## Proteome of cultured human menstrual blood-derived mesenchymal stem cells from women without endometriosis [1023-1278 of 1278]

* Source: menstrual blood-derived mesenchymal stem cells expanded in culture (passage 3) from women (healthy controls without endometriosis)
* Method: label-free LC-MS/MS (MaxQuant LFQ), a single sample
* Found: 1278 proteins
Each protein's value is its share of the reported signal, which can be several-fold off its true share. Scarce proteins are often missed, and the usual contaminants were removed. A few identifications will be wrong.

* CUL4B	71 ppm
* ISG15	71 ppm
* NCKAP1	71 ppm
* AK2	71 ppm
* LRP1	71 ppm
* RBM25	71 ppm
* ABCE1	71 ppm
* FIS1	70 ppm
* MAN2A1	70 ppm
* SDF4	70 ppm
* S100A16	69 ppm
* PFAS	69 ppm
* TMED2	69 ppm
* CRK	69 ppm
* HPRT1	69 ppm
* PRKAR1A	68 ppm
* FARSB	68 ppm
* RPE	68 ppm
* TM9SF3	68 ppm
* CAVIN2	68 ppm
* FLII	68 ppm
* PSMB5	68 ppm
* FAM98A	67 ppm
* EIF4G2	67 ppm
* SNX6	66 ppm
* PGRMC2	66 ppm
* ATP6V1C1	66 ppm
* PLBD2	66 ppm
* PFKM	66 ppm
* QKI	66 ppm
* HADHA	66 ppm
* IMPA1	65 ppm
* DNM1L	65 ppm
* VPS4B	65 ppm
* NID1	65 ppm
* ABHD14B	65 ppm
* ERGIC1	64 ppm
* LRPAP1	64 ppm
* ASS1	64 ppm
* RRAS	64 ppm
* ITGA1	64 ppm
* UCHL3	64 ppm
* CNP	64 ppm
* PYGL	63 ppm
* BSG	63 ppm
* CTTNBP2NL	63 ppm
* TWF1	63 ppm
* USP7	62 ppm
* MTX2	62 ppm
* TNS1	62 ppm
* IPO9	61 ppm
* ASAH1	61 ppm
* HDAC2	61 ppm
* ATP2A2	60 ppm
* VAT1L	60 ppm
* PCYT1A	60 ppm
* TUBA4A	60 ppm
* SLC3A2	59 ppm
* SAR1B	59 ppm
* ARL8B	58 ppm
* OXSR1	58 ppm
* SEC61A1	58 ppm
* GPNMB	58 ppm
* SAFB/SAFB2	58 ppm
* ACTR1B	57 ppm
* RBM39	57 ppm
* CPSF6	57 ppm
* CPNE3	57 ppm
* TIGAR	57 ppm
* ITGA5	57 ppm
* NIT2	57 ppm
* ADSS2	56 ppm
* EIF3G	56 ppm
* GSTM2	56 ppm
* PEPD	55 ppm
* FKBP7	55 ppm
* CIAO2B	55 ppm
* DDX46	55 ppm
* APMAP	54 ppm
* ARSA	54 ppm
* RIC8A	54 ppm
* SRSF11	54 ppm
* UBA6	54 ppm
* EEF1E1	54 ppm
* HIP1	54 ppm
* NCBP1	54 ppm
* BDH2	54 ppm
* COMT	53 ppm
* ECHS1	53 ppm
* GALNS	53 ppm
* CHMP5	52 ppm
* MAP3K20	52 ppm
* SMARCA1	52 ppm
* INTS3	52 ppm
* ETFA	52 ppm
* HSD17B10	52 ppm
* MBOAT7	51 ppm
* LAMTOR3	51 ppm
* MSI2	51 ppm
* AP1B1	51 ppm
* GAA	50 ppm
* LAP3	50 ppm
* PRKAR2A	50 ppm
* TUBG1/TUBG2	50 ppm
* LYPLA1	50 ppm
* PPP2R2A/PPP2R2D/PPP2R2B	50 ppm
* DLD	50 ppm
* ATP1A1/ATP1A3/ATP1A2	49 ppm
* SEC23IP	49 ppm
* DR1	48 ppm
* EPS8L2	48 ppm
* PCOLCE	48 ppm
* SF3A2	48 ppm
* COL6A1	48 ppm
* PSME3	48 ppm
* UBA2	47 ppm
* COPS3	47 ppm
* ARMT1	47 ppm
* AP3B1	47 ppm
* MINPP1	47 ppm
* EXOC6B	47 ppm
* AP1G1	47 ppm
* PRKCA	46 ppm
* TOM1	46 ppm
* NAGA	46 ppm
* SELENOM	46 ppm
* CROT	46 ppm
* GSTT2/GSTT2B	45 ppm
* PTPN11	45 ppm
* MAGOH/MAGOHB	45 ppm
* ARHGEF2	45 ppm
* PARP1	45 ppm
* PPM1F	45 ppm
* HADH	44 ppm
* GSR	44 ppm
* TRIM25	44 ppm
* RAB14	44 ppm
* GSTM1/GSTM4	44 ppm
* SUPT16H	44 ppm
* RSL1D1	43 ppm
* EIF2AK2	43 ppm
* ANKFY1	43 ppm
* IDH2	43 ppm
* LRRC47	43 ppm
* CTNNB1	43 ppm
* UBE2M	43 ppm
* CSPG4	42 ppm
* SEC24A	42 ppm
* GID8	42 ppm
* BCAR1	42 ppm
* ME1	41 ppm
* UFD1	41 ppm
* HK2	41 ppm
* LGALS3BP	41 ppm
* NUP155	41 ppm
* CDC42BPB	41 ppm
* PPIC	41 ppm
* CD2AP	40 ppm
* PPT1	40 ppm
* MPST	40 ppm
* HMGN1	40 ppm
* FKBP2	39 ppm
* GNAS	39 ppm
* POFUT1	39 ppm
* EDC4	39 ppm
* UBE2K	38 ppm
* P3H3	38 ppm
* NMT1	38 ppm
* VAPA	38 ppm
* PRPF31	37 ppm
* AIMP1	37 ppm
* ATP6V1H	37 ppm
* ECPAS	36 ppm
* TIPRL	36 ppm
* LUC7L3	36 ppm
* NUP133	36 ppm
* GORASP2	36 ppm
* NUP205	36 ppm
* CYB5R1	35 ppm
* GBF1	35 ppm
* DIAPH1	35 ppm
* ADSL	34 ppm
* PLCB3	34 ppm
* WDR26	34 ppm
* MAP7D1	33 ppm
* SRP68	33 ppm
* ENSA/ARPP19	33 ppm
* CCAR1	33 ppm
* DRG1	33 ppm
* GOLGA2	33 ppm
* LAMA4	33 ppm
* HSD17B12	32 ppm
* ITGA3	32 ppm
* DNAJC13	32 ppm
* DDX42	30 ppm
* RAB3B	30 ppm
* PSMG1	30 ppm
* SAMHD1	29 ppm
* TNPO3	29 ppm
* DRAP1	29 ppm
* BID	29 ppm
* L1CAM	29 ppm
* SHC1	29 ppm
* VPS45	28 ppm
* CNOT1	28 ppm
* CKAP5	28 ppm
* STAT3	28 ppm
* USP9X	28 ppm
* RTCA	27 ppm
* SLC25A5/SLC25A6/SLC25A4/…	27 ppm
* NOP58	27 ppm
* MICAL1	27 ppm
* PGM1	27 ppm
* TSNAX	27 ppm
* COPS2	27 ppm
* SMARCC1	27 ppm
* GALE	26 ppm
* ISOC1	26 ppm
* PPFIBP1	26 ppm
* MRI1	26 ppm
* SEC16A	26 ppm
* XRN2	26 ppm
* VAC14	26 ppm
* ATXN10	25 ppm
* PTBP3	25 ppm
* MMS19	25 ppm
* RANBP2/RGPD5/RGPD3/…	25 ppm
* ADD1	25 ppm
* ANKRD13A/ANKRD13D	25 ppm
* FADD	25 ppm
* EIF4G3	24 ppm
* PEF1	24 ppm
* SEPHS1	24 ppm
* UFL1	23 ppm
* PRP4K	23 ppm
* NUP160	22 ppm
* NOP56	22 ppm
* FTO	21 ppm
* BAG6	21 ppm
* NUDCD3	21 ppm
* IPO4	20 ppm
* MAP2K1	19 ppm
* KCMF1	19 ppm
* NUP85	18 ppm
* ITGB5	17 ppm
* AGRN	16 ppm
* POGLUT3	16 ppm
* SEC24B	15 ppm
* GALK1	15 ppm
* SCFD2	15 ppm
* MTREX	12 ppm
* PDE5A	12 ppm
* RILPL1	11 ppm
* CHD4	11 ppm
* PLAA	9.4 ppm
* NCAPD2	8.5 ppm